Title: Zinc finger protein 592 (ZNF592), Homo sapiens [Q92610]

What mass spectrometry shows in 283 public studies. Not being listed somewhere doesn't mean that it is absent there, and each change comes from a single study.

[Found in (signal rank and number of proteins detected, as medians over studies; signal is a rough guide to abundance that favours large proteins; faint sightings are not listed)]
D283 Med cells | rank 1500 of 9600 (1 study)
LM2 cells | rank 1700 of 7400 (1 study)
JJN-3 cells | rank 1800 of 8400 (1 study)
A549 cells (Homo sapiens with Influenza A virus) | rank 1900 of 8800 (2 studies, 1200 to 2500)
NCI-H929 cells | rank 2200 of 8500 (1 study)
HCCLM3 cells | rank 2200 of 5800 (1 study)
KBM-7 cells | rank 2600 of 7500 (1 study)
OCI-AML3 cells | rank 1700 of 2900 (1 study)
OCI-Ly1 cells | rank 2800 of 7900 (1 study)
T2 cells | rank 2300 of 4700 (1 study)
A549 cells (Homo sapiens with Simian adenovirus Y25 with Severe acute respiratory syndrome coronavirus 2) | rank 2700 of 6400 (1 study)
LPS141 cells | rank 2800 of 6600 (1 study)
BT-20 cells | rank 3100 of 8100 (1 study)
22Rv1 cells | rank 3000 of 7000 (2 studies, 2600 to 3400)
A-498 cells | rank 3100 of 7400 (1 study)
lymphoma cell lines | rank 3400 of 9100 (1 study)
MAST109 cells | rank 3300 of 8700 (1 study)
KCNR cells | rank 3500 of 8700 (1 study)
SEM cells | rank 3400 of 8100 (1 study)
Mast97 cells | rank 3600 of 8700 (1 study)
OV231 cells | rank 3300 of 7200 (1 study)
iPSC-derived retinal pigment epithelium | rank 3400 of 7600 (1 study)
HT-29 cells | rank 3500 of 8000 (4 studies, 2000 to 4200)
T-REx-293 cells | rank 3300 of 7100 (2 studies, 2600 to 4100)
NALM-6 cells | rank 3600 of 8100 (1 study)
CD4+ T cells | rank 3500 of 7700 (2 studies, 3000 to 4000)
N/TERT-1 keratinocytes | rank 3300 of 6900 (1 study)
HFFF-TERT fibroblasts (Homo sapiens with Vaccinia virus) | rank 3100 of 5800 (1 study)
HT-1080 cells | rank 3700 of 8500 (2 studies, 3400 to 4100)
HFFF-TERT fibroblasts (Homo sapiens with Human betaherpesvirus 5) | rank 3600 of 7800 (1 study)
HEK293T cells (Homo sapiens with Severe acute respiratory syndrome coronavirus 2) | rank 3000 of 5200 (1 study)
H460 cells | rank 3300 of 6500 (1 study)
THP-1 cells | rank 3200 of 6100 (7 studies, 2400 to 4100)
K562 cells | rank 3500 of 7200 (12 studies, middle half 3200 to 4300)
acute myeloid leukemia cells | rank 2800 of 4300 (1 study)
RC-K8 cells | rank 3700 of 7800 (1 study)
THP-1 macrophages | rank 3300 of 6000 (2 studies, 2800 to 3700)
HUVEC-CS cells | rank 3200 of 5900 (1 study)
THP-1 macrophages (Homo sapiens with Vaccinia virus) | rank 3600 of 7200 (1 study)
Flp-In T-REx 293 cells | rank 3900 of 8300 (1 study)
bladder cancer cell lines | rank 3000 of 4900 (1 study)
MOLT-4 cells | rank 3000 of 5000 (1 study)
U937 cells | rank 3600 of 7300 (1 study)
SU.86.86 cells | rank 3900 of 7900 (1 study)
Huh7 cells | rank 4000 of 8700 (4 studies, 4000 to 4900)
A549-ACE2 cells (Homo sapiens with Severe acute respiratory syndrome coronavirus 2) | rank 3500 of 6300 (1 study)
HLE-B3 cells | rank 3000 of 4600 (1 study)
SK-MEL-2 cells | rank 3600 of 6600 (1 study)
CD34+ hematopoietic stem/progenitor cells | rank 3700 of 7000 (1 study)
Calu-3 cells | rank 3800 of 7400 (1 study)
HMC3 cells | rank 4000 of 8100 (2 studies, 2700 to 5300)
adrenal gland | rank 3600 of 6300 (1 study)
1321N1 cells | rank 4700 of 11000 (1 study)
ARPE-19 cells | rank 4100 of 8300 (1 study)
MV4-11 cells | rank 4100 of 8400 (2 studies, 3800 to 4500)
naive T cells | rank 3300 of 5400 (1 study)
A375 cells | rank 4000 of 8000 (5 studies, 3500 to 5300)
MD55A3 cells | rank 4000 of 7700 (1 study)
memory T cells | rank 3400 of 5500 (1 study)
DLD-1 cells | rank 4300 of 8900 (3 studies, 4100 to 6100)
MCF-7 cells | rank 4000 of 7600 (8 studies, middle half 3800 to 4600)
K029A cells | rank 3700 of 6600 (1 study)
SW1990 cells | rank 3800 of 7000 (1 study)
Huh7 cells (Homo sapiens with Severe acute respiratory syndrome coronavirus 2) | rank 4000 of 7600 (1 study)
SUM159PT cells | rank 3800 of 6800 (2 studies, 3100 to 4600)
SW620 cells | rank 4100 of 7900 (1 study)
A549-ACE2 cells | rank 3700 of 6300 (1 study)
MM.1S cells | rank 3900 of 7000 (3 studies, 2500 to 4700)
Ramos cells | rank 3800 of 6600 (1 study)
SK-MEL-28 cells | rank 4900 of 11000 (1 study)
HepG2 cells | rank 4100 of 7500 (4 studies, 3100 to 5500)
BE(2)-C cells | rank 4100 of 7400 (1 study)
kidney tubular epithelial cells | rank 4600 of 9200 (1 study)
HEK293T cells | rank 4000 of 7000 (17 studies, middle half 2600 to 4700)
MDA-MB-231 cells | rank 3900 of 6600 (5 studies, 1800 to 6500)
PEO1 cells | rank 3800 of 6300 (1 study)
HaCaT cells (Homo sapiens with Human alphaherpesvirus 1) | rank 3600 of 5800 (1 study)
A549 cells | rank 4100 of 7300 (11 studies, middle half 3200 to 4400)
RKO cells | rank 4000 of 7100 (2 studies, 3700 to 4400)
iPSC-derived microglia | rank 3900 of 6700 (2 studies, 3500 to 4400)
Huh7 cells (Homo sapiens with MERS coronavirus) | rank 4000 of 6900 (1 study)
LP-1 cells | rank 4400 of 8100 (1 study)
GP2d cells | rank 4000 of 6700 (1 study)
PSN1 cells | rank 4600 of 8900 (1 study)
VCaP cells | rank 3800 of 6300 (2 studies, 3600 to 4100)
iPSC-derived cardiomyocytes | rank 4500 of 8600 (2 studies, 4100 to 4900)
embryonic stem cells | rank 4700 of 9300 (2 studies, 4400 to 4900)
TIG-3 cells | rank 4000 of 6700 (1 study)
SH-SY5Y cells | rank 4600 of 8700 (7 studies, 2600 to 5600)
LS180 cells | rank 5100 of 11000 (1 study)
HAP1 cells | rank 4200 of 7200 (7 studies, 3000 to 5100)
LNCaP cells | rank 4400 of 7800 (2 studies, 3400 to 5300)
293T cells (Homo sapiens with Severe acute respiratory syndrome coronavirus 2) | rank 4300 of 7600 (1 study)
Jurkat cells | rank 4400 of 8100 (4 studies, 2800 to 5000)
AML cells | rank 3700 of 5700 (1 study)
OPM-2 cells | rank 4500 of 8100 (1 study)
U2OS cells | rank 4300 of 7700 (6 studies, 2900 to 6000)
peripheral blood leukemia cells | rank 3700 of 5700 (2 studies, 3700 to 3800)
MDA-MB-468 cells | rank 4600 of 8800 (2 studies, 4200 to 5100)
Caco-2 cells (Homo sapiens with Severe acute respiratory syndrome coronavirus 2) | rank 3900 of 6100 (2 studies, 3200 to 4600)
tumor pericytes | rank 3700 of 5600 (1 study)
LS1034 cells | rank 4400 of 7900 (1 study)
293T cells | rank 4400 of 7600 (1 study)
cancer cell lines | rank 4300 of 7300 (1 study)
OVCAR-8 cells | rank 4100 of 6600 (1 study)
HCT116 cells | rank 4300 of 7300 (10 studies, middle half 3100 to 4500)
embryoid bodies | rank 5000 of 9500 (1 study)
HEK293 cells | rank 4300 of 7200 (17 studies, middle half 3700 to 4700)
HEL92.1.7 cells | rank 3900 of 5800 (1 study)
Ishikawa cells | rank 4200 of 6800 (1 study)
CD8+ CAR-T cells | rank 4100 of 6400 (1 study)
LNCaP AI cells | rank 4200 of 6700 (1 study)
Merkel cell carcinoma xenograft tumor (Homo sapiens with Mus musculus) | rank 5300 of 11000 (1 study)
Huh7 cells (Homo sapiens with SARS coronavirus) | rank 4200 of 6500 (1 study)
A431 cells | rank 4600 of 8000 (2 studies, 3700 to 5500)
induced neurons | rank 4700 of 8100 (2 studies, 2800 to 6600)
pancreatic cancer cells | rank 4100 of 6300 (1 study)
renal proximal tubular epithelial cells (Homo sapiens with BK polyomavirus) | rank 4500 of 7500 (1 study)
cervical squamous cell carcinoma cells | rank 4200 of 6300 (1 study)
SNU-C5 cells (Homo sapiens with Escherichia coli) | rank 5000 of 9100 (1 study)
UT-7 cells | rank 4000 of 5900 (1 study)
NB1 cells | rank 4800 of 8300 (2 studies, 4100 to 5500)
HFFF-TERT fibroblasts | rank 4400 of 6900 (2 studies, 3100 to 5600)
KG-1 cells | rank 4100 of 6000 (1 study)
mesangial cells | rank 4400 of 6800 (1 study)
renal proximal tubular epithelial cells | rank 4600 of 7500 (1 study)
induced pluripotent stem cells | rank 4600 of 7700 (6 studies, 3000 to 5800)
MEG-01 cells | rank 4600 of 7400 (1 study)
NB4 cells | rank 4100 of 6000 (1 study)
glioblastoma cells | rank 4500 of 7200 (1 study)
SNU-C5 cells | rank 4800 of 8000 (1 study)
Flp-In 293 cells | rank 4700 of 7700 (1 study)
HFFF-TERT fibroblasts (Homo sapiens with human cytomegalovirus) | rank 4600 of 7300 (1 study)
BT-549 cells | rank 4700 of 7500 (1 study)
HEK293 Flp-In cells | rank 5000 of 8400 (1 study)
Caco-2 cells | rank 4700 of 7400 (1 study)
Calu-3 cells (Homo sapiens with Severe acute respiratory syndrome coronavirus 2) | rank 4700 of 7400 (2 studies, 4200 to 5200)
A2780 cells | rank 4800 of 7600 (2 studies, 4600 to 5000)
KYSE-270 cells | rank 5000 of 8300 (1 study)
urothelial cells (Homo sapiens with BK polyomavirus) | rank 4800 of 7500 (1 study)
mesenchymal stem cells | rank 4600 of 6900 (2 studies, 4300 to 4900)
IMR-90 cells | rank 4800 of 7500 (1 study)
foreskin fibroblasts | rank 5300 of 9000 (1 study)
T-ALL cells | rank 4900 of 7500 (1 study)
urothelial cells | rank 4900 of 7500 (1 study)
MEL202 R625G-DEG cells | rank 5000 of 7900 (1 study)
MCF10A cells | rank 5000 of 7800 (2 studies, 4300 to 5700)
MCF7 and T47D cells | rank 4900 of 7400 (1 study)
H441 cells | rank 4900 of 7600 (1 study)
neural progenitor cells | rank 4900 of 7500 (2 studies, 4500 to 5400)
NCI-H660 cells | rank 5500 of 9500 (1 study)
prostate cancer cells | rank 5600 of 9600 (1 study)
SK-MEL-147 cells | rank 5100 of 8000 (1 study)
HaCaT cells | rank 5300 of 8400 (3 studies, 3600 to 5700)
cultured cancer cells | rank 5300 of 8300 (1 study)
PANC-1 cells | rank 5400 of 8600 (1 study)
iPSC-derived neuronal cells | rank 5100 of 7600 (1 study)
lentoid bodies | rank 5500 of 8700 (1 study)
HMy2.C1R cells | rank 5200 of 7700 (1 study)
iPSC-derived astrocytes (Homo sapiens with JC polyomavirus) | rank 5200 of 7600 (1 study)
SK-N-BE(2) cells | rank 5200 of 7600 (1 study)
PC-3 cells | rank 5800 of 9000 (1 study)
SW480 cells | rank 5800 of 8500 (3 studies, 4200 to 6200)
MIA PaCa-2 cells | rank 6000 of 8600 (1 study)

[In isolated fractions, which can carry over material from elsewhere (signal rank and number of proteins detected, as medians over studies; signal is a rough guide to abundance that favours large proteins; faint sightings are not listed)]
RPE1 cells, chromatin | rank 1100 of 4600 (1 study)
HEK293 cells, chromatin | rank 1100 of 4500 (1 study)
HEK293F cells, nucleus | rank 1300 of 5100 (1 study)
foreskin fibroblasts, nucleus | rank 1200 of 4500 (1 study)
Huh7 cells, nucleus | rank 1300 of 4200 (1 study)

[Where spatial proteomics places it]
nucleus | NCI-H1568 cells, NCI-H1975 cells, NCI-H727 cells, U2OS cells, HEK293 cells, iNeurons
high-density nucleosol, including ribosome | HCC827 cells, MCF7 cells, U251 cells

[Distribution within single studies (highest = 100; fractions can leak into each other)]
HCC1569 cells 100, MCF7 cells 75, LCC2 cells 67, HCC70 cells 63, down to HCC1937 cells 44
SU.86.86 cells 100, KYSE-270 cells 48, COR-L24 cells 25, TT cells 22
fractions of neural stem cells: nucleus 100, whole 14, cytosol 6
fractions of HEK293T cells: whole 100, microsomes 83, REEP5-positive ER membrane vesicles 53

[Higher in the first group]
human 22Rv1 prostate cancer cells vs human RWPE-1 benign prostate epithelial cells | 22Rv1 prostate cancer cells vs benign RWPE-1 cells, both in MEM | 1.6-fold (n=3)
human HEK293T cells | cPDS vs untreated | 1.6-fold (n=5)
human HMC3 microglial cells | narciclasine (24 h) vs DMSO | 1.8-fold (n=3)
human HT-29 colorectal adenocarcinoma cells | 25 µM mitragynine (24 h) vs DMSO vehicle | 1.6-fold (n=5)
human HT-29 colorectal adenocarcinoma cells | 50 µM mitragynine (24 h) vs DMSO vehicle | 1.9-fold (n=5)
induced hepatocytes differentiated from human iPSCs in culture vs human induced pluripotent stem cells | induced hepatocytes vs iPSCs, both control | 2.1-fold (n=5)
H9 human embryonic stem cells differentiating into induced neurons by NGN2 induction | day 2 vs day 0 of neuronal differentiation | 1.6-fold (n=2)
H9 human embryonic stem cells differentiating into induced neurons by NGN2 induction | day 4 vs day 0 of neuronal differentiation | 1.3-fold (n=2)
human induced pluripotent stem cells 201B7 vs human dermal fibroblasts HDF1388 in culture | iPSC 201B7 vs parental dermal fibroblasts | 2.2-fold (n=3)
human KOLF2.1J iPSCs differentiated into neurons in culture | day 3 of neuronal differentiation vs undifferentiated iPSCs | 2.6-fold (n=5)
human KOLF2.1J iPSCs differentiated into neurons in culture | day 7 of neuronal differentiation vs undifferentiated iPSCs | 1.7-fold (n=5)
human Ff-I01 iPSCs differentiated into hepatocyte-like cells in 2D culture | day 4 of differentiation vs day 0 iPSCs | 1.8-fold (n=2)
human Ff-I01 iPSCs differentiated into hepatocyte-like cells in 2D culture | day 7 of differentiation vs day 0 iPSCs | 2.3-fold (n=3)
human Ff-I01 iPSCs differentiated into hepatocyte-like cells in 2D culture | day 9 of differentiation vs day 0 iPSCs | 2-fold (n=3)
human Ff-I01 iPSCs differentiated into hepatocyte-like cells in 2D culture | day 11 of differentiation vs day 0 iPSCs | 1.9-fold (n=3); this study has 2 more such comparisons
human K029A melanoma cells | chronic BRAF-inhibitor resistant vs parental, both DMSO-treated | 1.6-fold (n=3)
immortalized human KM155C25 skeletal muscle satellite cells | differentiation day 1 (24 h) vs proliferating myoblasts (day -1) | 1.4-fold (n=3)
human LM3 hepatocellular carcinoma cells | MALAT1 knockdown vs negative control | 1.8-fold (n=3)
human ReNcell neural stem cells differentiated into neurons | day 3 vs day 0 of neuronal induction, 3D culture | 1.4-fold (n=2)
human ReNcell neural stem cells differentiated into neurons | day 8 vs day 0 of neuronal induction, 3D culture | 1.5-fold (n=2)
human ReNcell neural stem cells differentiated into neurons | day 18 vs day 0 of neuronal induction, 3D culture | 1.6-fold (n=2)

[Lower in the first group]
primary B cells isolated from human peripheral blood and cultured | EBV infection (2 days) vs uninfected | 1.4-fold (n=3)
primary B cells isolated from human peripheral blood and cultured | EBV infection (4 days) vs uninfected | 1.6-fold (n=3)
primary B cells isolated from human peripheral blood and cultured | EBV infection (7 days) vs uninfected | 1.8-fold (n=3)
primary B cells isolated from human peripheral blood and cultured | EBV infection (14 days) vs uninfected | 1.9-fold (n=3)
primary B cells isolated from human peripheral blood and cultured | EBV infection (28 days) vs uninfected | 1.8-fold (n=3)
10-week cortical organoids differentiated from human induced pluripotent stem cells vs human induced pluripotent stem cells (UCLiOO017-A-1 line) | cortical organoids (IDMA medium) vs undifferentiated iPSCs | quantified only in iPSC (n=3)
human EW-7 Ewing sarcoma cells with doxycycline-inducible EWSR1-FLI1 shRNA | doxycycline-induced EWSR1-FLI1 knockdown vs untreated | 1.8-fold (n=3)
patient-derived GNS166 glioma stem cells cultured as adherent neural stem cell cultures | 5 µM FRB44 vs untreated | 1.7-fold (n=4)
patient-derived GNS166 glioma stem cells cultured as adherent neural stem cell cultures | 5 µM FRB56 vs untreated | 2-fold (n=4)
human HCCLM3 hepatocellular carcinoma cells | TGFB1 (10 ng/mL, 48 h) vs untreated | 1.6-fold (n=3)
human HL-60 acute myeloid leukemia cells | venetoclax-azacitidine resistant subline vs parental | 1.8-fold (n=4)
human HT-1080 cells | PSTK knockout vs wild type, both treated with BSO | 2-fold (n=5)
H9 human embryonic stem cells differentiating into induced neurons by NGN2 induction | day 10 vs day 0 of neuronal differentiation | 1.4-fold (n=2)
human iPSC-derived cells carrying doxycycline-inducible NGN2, cultured feeder-free | day 14 of neuronal induction vs undifferentiated iPSCs | 1.5-fold (n=3)
human iPSC-derived cardiomyocytes | day 60 vs day 5 of maturation, cTnC D65A mutant | 120-fold (n=3)
human iPSC-derived endothelial cells vs human induced pluripotent stem cells | iPSC-derived endothelial cells (day 21) vs undifferentiated iPSCs | 5.1-fold (n=3)
human KOLF2.1J iPSCs differentiated into neurons in culture | day 28 of neuronal differentiation vs undifferentiated iPSCs | 2.2-fold (n=5)
NP-40-soluble proteins of human K562 cells | heat shock (0 h recovery) vs mock shock | 1.5-fold (n=3)
NP-40-soluble proteins of human K562 cells | heat shock (1 h recovery) vs mock shock | 1.3-fold (n=3)
NP-40-soluble proteins of human K562 cells | heat shock (2 h recovery) vs mock shock | 1.3-fold (n=3)
human K562 chronic myeloid leukemia cells and their imatinib-resistant derivative ImR | imatinib-resistant ImR vs parental K562, both drug-free | 1.6-fold (n=4)
human MCF7 breast cancer cells | STARD7 shRNA knockdown vs control shRNA | 2.7-fold (n=3)
human MDA-MB-231 breast cancer cells | palbociclib (7 days) vs DMSO, in serum-containing medium | 1.6-fold (n=2)
human MDA-MB-231 breast cancer cells | palbociclib (7 days) vs DMSO, serum-free medium for the last 24 h | 1.6-fold (n=3)
human SH-SY5Y neuroblastoma cells | differentiation for 10 days vs undifferentiated, wild type | 2.1-fold (n=3)
chromatin fraction of human U2OS cells | H2O2 (20 min) vs untreated | 1.6-fold (n=4)
human WI-38 fibroblast cells | aging vs control | 2.3-fold

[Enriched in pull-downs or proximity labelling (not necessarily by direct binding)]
RIME pull-downs from human 42D enzalutamide-resistant prostate cancer cells | ARNTL pull-down vs IgG, enzalutamide-resistant 42D cells | quantified only in ARNTL 42D (n=4)
streptavidin pull-downs of biotinylated proteins from human A549 cells expressing BRD9-TurboID vs streptavidin pull-downs of biotinylated proteins from human A549 cells expressing mCherry-TurboID | BRD9-TurboID vs mCherry-TurboID control | 13-fold (n=3)
anti-FLAG pull-downs from human HAP1 cells | HDAC1-FLAG pull-down vs control pull-down | 14-fold (n=3)
streptavidin pull-downs from human HCT116 cells | base-edited endogenous p53-BirA* fusion vs uncut T2A-BirA* cells (no guide RNA) | 6.7-fold (n=3)
tandem affinity purifications from human HEK Flp-In cells | INTS13 C-terminal deletion pull-down vs GFP control, normal growth | quantified only in INTS13 normal (n=4)
tandem affinity purifications from human HEK Flp-In cells | INTS13 C-terminal deletion pull-down vs GFP control, glucose starvation | 150-fold (n=4)
tandem affinity purifications from human HEK Flp-In cells | INTS13 C-terminal deletion pull-down vs GFP control, heat stress | 370-fold (n=4)
anti-HA pull-downs from human HEK293 cells | CPOX-HA pull-down vs mock | 2.6-fold (n=4)
streptavidin pull-downs from human HEK293T cells transiently expressing BirA* fusion proteins | BirA*-LSD1 pull-down vs BirA*-NLS | 3.5-fold (n=3)
streptavidin pull-downs from human HEK293T cells transiently expressing BirA* fusion proteins | HDAC1-BirA* pull-down vs BirA*-NLS | 4.7-fold (n=3)
streptavidin pull-downs from human HEK293T cells transiently expressing BirA* fusion proteins | BirA*-CoREST1 pull-down vs BirA*-NLS | 16-fold (n=3)
streptavidin pull-downs from human HEK293T cells transiently expressing BirA* fusion proteins | BirA*-PHF21A pull-down vs BirA*-NLS | 10-fold (n=3)
human 293T cells | organic solvent extraction of cross-linked nucleic acid-protein complexes vs total cell lysate | 5.6-fold (n=3)
anti-GFP chromatin pull-downs from human HEK293T cells with doxycycline-induced GFP-tagged protein | ZBTB7A-GFP pull-down vs GFP alone | quantified only in ZBTB7A-GFP (n=2)
immunoprecipitates from human HEK293T cells | anti-GFP vs anti-IgG pull-down, cells expressing GFP | quantified only in anti-GFP, GFP (n=3)
immunoprecipitates from human HEK293T cells | anti-GFP vs anti-IgG pull-down, cells expressing GFP-SPP | quantified only in anti-GFP, GFP-SPP (n=3)
immunoprecipitates from human HEK293T cells | anti-GFP vs anti-IgG pull-down, cells expressing mRFP-Q74 and GFP | quantified only in anti-GFP, Q74+GFP (n=3)
immunoprecipitates from human HEK293T cells | anti-GFP vs anti-IgG pull-down, cells expressing mRFP-Q74 and GFP-SPP | quantified only in anti-GFP, Q74+SPP (n=3)
anti-FLAG pull-downs from nuclear extract of human induced pluripotent stem cells | MBD3-3xFLAG pull-down vs untagged control pull-down | 120-fold (n=3)
anti-GATA4 pull-downs from nuclear extracts of human iPSC-derived cardiac progenitors | anti-GATA4 pull-down from wild-type vs GATA4-knockout cells | 4.9-fold (n=3)
anti-GFP pull-downs from nuclear extracts of human K562 cells | GFP-LSD1 pull-down vs control pull-down | 3.6-fold (n=3)
RIME pull-downs from human LNCaP prostate cancer cells | ARNTL pull-down vs IgG, cells in FBS | quantified only in ARNTL FBS (n=4)
RIME pull-downs from human LNCaP prostate cancer cells | ARNTL pull-down vs IgG, cells treated with enzalutamide for 48 h | quantified only in ARNTL enzalutamide (n=4)
streptavidin pull-downs of biotinylated proteins from human RKO cells expressing TurboID-TRIM52 vs streptavidin pull-downs of biotinylated proteins from human RKO cells expressing TurboID-EGFP | TurboID-TRIM52 pull-down vs TurboID-EGFP pull-down, both untreated | 52-fold (n=3)
streptavidin pull-downs of biotinylated proteins from human RKO cells expressing TurboID-TRIM52 vs streptavidin pull-downs of biotinylated proteins from human RKO cells expressing TurboID-EGFP | TurboID-TRIM52 pull-down vs TurboID-EGFP pull-down, both with epoxomicin | 13-fold (n=3)
immunoprecipitates from human U2OS cells | anti-SUMO2/3 IP vs control IgG IP, in SENP3 knockout cells | quantified only in KO SUMO2/3 IP (n=3)
streptavidin pull-downs after antibody-targeted ProtA-Turbo biotinylation in human U937 cells | H3K9me3-targeted ProtA-Turbo vs IgG-targeted control | 2.7-fold (n=3)
RIME chromatin pull-downs from human VCaP cells | SUMO2/3 pull-down vs IgG control pull-down, vehicle-treated | quantified only in SUMO DMSO vehicle (n=3)

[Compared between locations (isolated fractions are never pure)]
Homo sapiens CD4+ T cells | nucleus vs cytosol, resting cells | 7.4-fold higher (n=3)
Homo sapiens foreskin fibroblasts | nuclear vs cytoplasmic fraction, mock-infected | quantified only in Nucleus mock (n=3)
Homo sapiens HEK293F cells | nuclear fraction vs cytoplasmic fraction | quantified only in nucleus input (n=4)
Homo sapiens | HT-29 cells vs iPSCs | 1.7-fold higher (n=3)
human neural stem cells | nucleus vs whole cell input | 5.5-fold higher (n=4)
human neural stem cells | nucleus vs cytosol | 10-fold higher (n=4)

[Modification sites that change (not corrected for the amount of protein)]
K126 acetylation (Q92610): human HAP1 cells | MS-275 (3 µM, 6 h) vs untreated | 1.3-fold higher (n=3)
K126 acetylation (Q92610): human HAP1 cells | MS-275 (3 µM, 24 h) vs untreated | 1.5-fold higher (n=3)
K126 acetylation (Q92610): human HAP1 cells | HDAC3 knockout with catalytically inactive HDAC3 vs wild type | 1.5-fold higher (n=3)
S1089 phosphorylation (Q92610): human BL-2 Burkitt lymphoma cells | 30 min anti-IgM stimulation vs unstimulated, both with DMSO solvent | 1.5-fold lower (n=2)
S1089 phosphorylation (Q92610): human OVCAR5 ovarian cancer cells | cisplatin for 24 h vs untreated, V5 control cells | quantified only in V5 cisplatin 24h (n=4)
S1264 phosphorylation (Q92610): human SW-480 colorectal adenocarcinoma cells | LB-100 (4 µM, 12 h) vs untreated | 1.5-fold lower (n=4)
S142 phosphorylation (Q92610): human cardiac myocytes (HCM) in culture | 10% serum (10 min) vs untreated | 3.1-fold lower (n=4)
S142 phosphorylation (Q92610): human NCI-H358 lung cancer cells | MRTX1257 (72 h) vs DMSO | 1.4-fold lower (n=4)
S331 phosphorylation (Q92610): human OVCAR5 ovarian cancer cells | cisplatin for 24 h vs untreated, V5 control cells | 2.6-fold higher (n=4)
S331 and/or S334 phosphorylation (Q92610): human 59M ovarian cancer cells | CT45 siRNA vs control siRNA, untreated | 3.5-fold higher (n=4)
S334 phosphorylation (Q92610): human DLD-1 cells | 10% serum (10 min) vs untreated | 4.3-fold lower (n=4)
S334 phosphorylation (Q92610): human HaCaT cells | 10% serum (10 min) vs untreated | 3.8-fold lower (n=4)
S334 phosphorylation (Q92610): human OVCAR5 ovarian cancer cells | cisplatin for 24 h vs untreated, V5-CT45 cells | 2.4-fold higher (n=4)
S334 phosphorylation (Q92610): human RPE1 epithelial cells | DYRK1B-SFB overexpression (doxycycline, 36 h) vs DYRK1B control line | 1.4-fold higher (n=2)
S334 phosphorylation (Q92610): human skin-derived mast cells cultured from skin | SCF (8 min) vs untreated | 2-fold higher (n=3)
S334 phosphorylation (Q92610): human skin-derived mast cells cultured from skin | SCF (30 min) vs untreated | 1.9-fold higher (n=3)
S334 phosphorylation (Q92610): human skin-derived mast cells cultured from foreskin tissue | SCF (8 min) vs untreated | 2-fold higher (n=3)
S334 phosphorylation (Q92610): human skin-derived mast cells cultured from foreskin tissue | SCF (30 min) vs untreated | 1.9-fold higher (n=3)
S361 phosphorylation (Q92610): human DLD-1 cells | 10% serum (10 min) vs untreated | 50-fold lower (n=4)
S361 phosphorylation (Q92610): human U251 glioblastoma cells | 10 µM ALGERNON (72 h) vs untreated | 2.3-fold higher (n=4)
S460 phosphorylation (Q92610): human RPE1 epithelial cells | DYRK1B-SFB overexpression (doxycycline, 36 h) vs DYRK1B control line | 2.6-fold lower (n=2)
S460 phosphorylation (Q92610): human RPE-1 retinal pigment epithelial cells | DYRK1A(WT)-SFB overexpression vs parental | 1.6-fold lower (n=4)
S460 phosphorylation (Q92610): human pluripotent stem cells differentiating into cerebral organoids | 4 days vs 0 min of differentiation | 1.7-fold lower (n=4)
S460 phosphorylation (Q92610): human pluripotent stem cells differentiating into cerebral organoids | 8 days vs 0 min of differentiation | 1.8-fold lower (n=4)
S529 phosphorylation (Q92610): human A549 cells | HBSS starvation (1 h) vs fed DMEM | 2.4-fold lower (n=6)
S529 phosphorylation (Q92610): human skin-derived mast cells cultured from skin | SCF (8 min) vs untreated | quantified only in SCF 8 min (n=3)
S689 phosphorylation (Q92610): differentiated human SGBS adipocytes at day 12 | 2 µM rosiglitazone vs solvent control | 9-fold higher (n=4)
S78 phosphorylation (Q92610): human BL-2 Burkitt lymphoma cells | 30 min anti-IgM stimulation vs unstimulated, both with DMSO solvent | 1.6-fold higher (n=2)
S78 phosphorylation (Q92610): human HaCaT cells | 10% serum (10 min) vs untreated | 11-fold higher (n=4)
S78 phosphorylation (Q92610): human HCT116 cells | Salmonella infection (30 min) vs uninfected | 3.5-fold higher (n=3)
S78 phosphorylation (Q92610): human HCT116 cells | Salmonella infection (2 h) vs uninfected | 2-fold higher (n=3)
S78 phosphorylation (Q92610): human MCF7 breast cancer cells | tamoxifen-resistant (TAMR) vs parental, both serum-starved and unstimulated | 10-fold higher (n=3)
S78 phosphorylation (Q92610): human OVCAR5 ovarian cancer cells | cisplatin for 24 h vs untreated, V5-CT45 cells | 1.7-fold lower (n=4)
S78 phosphorylation (Q92610): human PANC-1 pancreatic carcinoma cells | vvDD-IL2 vaccinia virus infection vs mock | 1.6-fold higher (n=4)
T1024 phosphorylation (Q92610): human ML-1 cells | 10% serum (10 min) vs untreated | 3.7-fold lower (n=4)